**ZMO0840 Sporulation domain protein, Zymomonas mobilis**

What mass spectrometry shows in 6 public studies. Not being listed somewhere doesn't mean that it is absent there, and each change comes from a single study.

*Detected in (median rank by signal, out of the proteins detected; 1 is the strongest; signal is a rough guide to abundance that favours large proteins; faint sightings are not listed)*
cultured cells [rank 580 of 1500 (6 studies, 530 to 730)]

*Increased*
cellobiose-adapted growth vs glucose growth, in cell pellets of Zymomonas mobilis ZM4 expressing Caulobacter crescentus glycosyl hydrolase GH3: 2-fold (n=3)
sucrose-adapted growth vs glucose growth, in extracellular fraction (culture supernatant) of Zymomonas mobilis ZM4 expressing Caulobacter crescentus glycosyl hydrolase GH3: 1.7-fold (n=3)